# Pseudomonas aeruginosa PA4676, Carbonic anhydrase

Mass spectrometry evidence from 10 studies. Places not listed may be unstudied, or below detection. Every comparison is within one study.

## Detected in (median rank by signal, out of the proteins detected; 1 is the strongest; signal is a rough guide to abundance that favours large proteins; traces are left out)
  cultured cells; rank 690 of 3100 (8 studies, middle half 640 to 800)
  cultured cells (Pseudomonas aeruginosa with Pseudomonas phage WCHPA-P1); rank 990 of 3400 (1 study)
  intracellular in epithelial cells (Pseudomonas aeruginosa with Homo sapiens); rank 1300 of 4200 (1 study)
  cultured cells (Pseudomonas aeruginosa with Pseudomonas phage phiKZ); rank 1200 of 3000 (2 studies, 870 to 1500)

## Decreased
  carbenicillin (4 h) vs untreated 4 h control, in Pseudomonas aeruginosa clinical isolate LESB58 grown in cation-adjusted Mueller-Hinton broth: 1.9× (n=4)